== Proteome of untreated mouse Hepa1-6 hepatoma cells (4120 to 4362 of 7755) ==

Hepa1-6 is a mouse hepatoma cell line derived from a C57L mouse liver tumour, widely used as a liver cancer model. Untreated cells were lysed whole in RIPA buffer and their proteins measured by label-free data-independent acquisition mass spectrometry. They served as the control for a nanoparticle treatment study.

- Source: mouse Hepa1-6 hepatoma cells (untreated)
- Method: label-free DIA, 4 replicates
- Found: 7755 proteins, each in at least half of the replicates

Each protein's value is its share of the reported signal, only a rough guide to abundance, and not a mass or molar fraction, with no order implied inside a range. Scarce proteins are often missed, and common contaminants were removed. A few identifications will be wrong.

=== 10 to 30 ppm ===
gene name,protein id
Abca8b,Q8K440
Abcg2,Q7TMS5
Abhd17b,Q7M759
Abhd6,Q8R2Y0
Abitram,Q80ZQ9
Acadsb,Q9DBL1
Acnat1,A2AKK5
Ado,Q6PDY2
Adpgk,Q8VDL4
Aff4,Q9ESC8
Ahr,P30561
Akap1,O08715
Akap13,E9Q394
Akt1,P31750
Alg8,Q6P8H8
Ankrd44,B2RXR6
Anxa8,O35640
Aplf,Q9D842
Apmap,Q9D7N9
Arhgap45,Q3TBD2
Arhgef10l,A2AWP8
Arhgef18,Q6P9R4
Arhgef28,P97433
Arid5b,Q8BM75
Arl13b,Q640N2
Atp11a,P98197
Atp6v0a2,P15920
Atpaf1,Q811I0
Aurka,P97477
B3galt6,Q91Z92
Bad,Q61337
Bltp2,Q5SYL3
Bnip1,Q6QD59
Bst1,Q64277
Camk2g,Q923T9
Ccdc92,Q8VDN4
Cchcr1,Q8K2I2
Ccpg1,Q640L3
Cdc42bpa,Q3UU96
Cdc42ep4,Q9JM96
Cep170b,Q80U49
Cgnl1,Q6AW69
Chkb,O55229
Chm,Q9QXG2
Cldn4,O35054
Cnpy3,Q9DAU1
Cog1,Q9Z160
Cog4,Q8R1U1
Cpsf4,Q8BQZ5
Crtap,Q9CYD3
Cst3,P21460
Ctbp2,P56546
Cyp27a1,Q9DBG1
Dbn1,Q9QXS6
Depdc1b,Q8BH88
Dhx32,Q8BZS9
Ehbp1l1,Q99MS7
Ehhadh,Q9DBM2
Eif2ak4,Q9QZ05
Eif2d,Q61211
Eipr1,Q8K0G5
Entpd5,Q9WUZ9
Ep300,B2RWS6
Ercc4,Q9QZD4
Erlin1,Q91X78
Faah,O08914
Fadd,Q61160
Fahd1,Q8R0F8
Fam234b,Q8BYI8
Fblim1,Q71FD7
Fbxo30,Q8BJL1
Fez2,Q6TYB5
Foxp4,Q9DBY0
Frmd4a,Q8BIE6
Galk2,Q68FH4
Gatad2a,Q8CHY6
Gdap2,Q9DBL2
Ggact,Q923B0
Gphn,Q8BUV3
Grsf1,Q8C5Q4
Gys1,Q9Z1E4
Haus3,Q8QZX2
Hdhd3,Q9CYW4
Hells,Q60848
Hgsnat,Q3UDW8
Hikeshi,Q9DD02
Hspa13,Q8BM72
Htt,P42859
Ifrd1,P19182
Incenp,Q9WU62
Ints7,Q7TQK1
Ipo8,Q7TMY7
Irak4,Q8R4K2
Irs2,P81122
Isy1,Q69ZQ2
Kctd3,Q8BFX3
Lancl1,O89112
Ldah,Q8BVA5
Lnpk,Q7TQ95
Loxl4,Q924C6
Lsm14a,Q8K2F8
Maged1,Q9QYH6
Map2k7,Q8CE90
Marchf5,Q3KNM2
Mast2,Q60592
Mau2,Q9D2X5
Mbd1,Q9Z2E2
Mcat,Q8R3F5
Med11,Q9D8C6
Med15,Q924H2
Med20,Q9R0X0
Med22,Q62276
Mgat1,P27808
Mia3,Q8BI84
Mios,Q8VE19
Mlf2,Q99KX1
Mmp14,P53690
Mms19,Q9D071
Mob4,Q6PEB6
Mrpl16,Q99N93
Mrpl17,Q9D8P4
Mrpl40,Q9Z2Q5
Mrpl51,Q9CPY1
Mrtfa,Q8K4J6
Mtg1,Q8R2R6
Myo9b,Q9QY06
Naip2,Q9QUK4
Ncoa2,Q61026
Ncoa3,O09000
Ndufa7,Q9Z1P6
Ndufv3,Q8BK30
Net1,Q9Z206
Nme3,Q9WV85
Nol4l,Q6DIB4
Nol7,Q9D7Z3
Nol8,Q3UHX0
Nop9,Q8BMC4
Nqo1,Q64669
Nr3c1,P06537
Nsmce1,Q9D720
Nsun5,Q8K4F6
Nudt16l1,Q8VHN8
Numb,Q9QZS3
Ormdl1,Q921I0
Osbpl11,Q8CI95
Oxa1l,Q8BGA9
P10404,P10404
Paf1,Q8K2T8
Pak1,O88643
Parp10,Q8CIE4
Patl1,Q3TC46
Paxbp1,P58501
Pbx3,O35317
Pex19,Q8VCI5
Pex3,Q9QXY9
Phf14,Q9D4H9
Pigk,Q9CXY9
Plekha3,Q9ERS4
Plin2,P43883
Pmm1,O35621
Pmvk,Q9D1G2
Pole4,Q9CQ36
Polr3c,Q9D483
Ppfia2,Q8BSS9
Ppp2r5e,Q61151
Ppp3cb,P48453
Ppp4r3b,Q922R5
Prelid3b,Q9CYY7
Prpf39,Q8K2Z2
Pten,O08586
Ptges2,Q8BWM0
Ptgr2,Q8VDQ1
Ptprk,P35822
Pycr1,Q922W5
Q5EBG8,Q5EBG8
Q9CWU4,Q9CWU4
R3hcc1l,Q8BJM3
Rab3gap2,Q8BMG7
Ralgps2,Q9ERD6
Ramac,Q9CQY2
Rbfa,Q6P3B9
Rbm27,Q5SFM8
Rbpms2,Q8VC52
Reep6,Q9JM62
Reps1,O54916
Rhoc,Q62159
Rhot2,Q8JZN7
Rnf135,Q9CWS1
Rpp25l,Q99JH1
Rptor,Q8K4Q0
Rsbn1,Q80T69
Senp1,P59110
Sesn2,P58043
Sipa1l2,Q80TE4
Sirt5,Q8K2C6
Slc16a10,Q3U9N9
Smad1,P70340
Smarca2,Q6DIC0
Snap47,Q8R570
Snrnp48,Q9D361
Spast,Q9QYY8
Specc1l,Q2KN98
Spin1,Q61142
Srfbp1,Q9CZ91
Steep1,Q8VDP2
Strn4,P58404
Sumf1,Q8R0F3
Supt7l,Q9CZV5
Tbc1d31,Q6NXY1
Tbcc,Q8VCN9
Tex10,Q3URQ0
Tgfbr2,Q62312
Timp2,P25785
Tinagl1,Q99JR5
Tlk2,O55047
Tmem167a,Q9CR64
Tmem71,Q149F5
Tmem9,Q9CR23
Tns2,Q8CGB6
Tox4,Q8BU11
Trmt1l,A2RSY6
Trmt61a,Q80XC2
Trmu,Q9DAT5
Ttc33,Q9D6K7
Ube2q1,Q7TSS2
Uhrf2,Q7TMI3
Uqcc4,Q6RUT7
Usp8,Q80U87
Wdr45b,Q9CR39
Wdr7,Q920I9
Wrap53,Q8VC51
Wrap73,Q9JM98
Xpo6,Q924Z6
Yif1b,Q9CX30
Ythdc1,E9Q5K9
Yy1,Q00899
Zc3h18,Q0P678
Zcchc10,Q9CX48
Zdhhc13,Q9CWU2
Zfyve16,Q80U44
Znf148,Q61624
Znf330,Q922H9
Zyg11b,Q3UFS0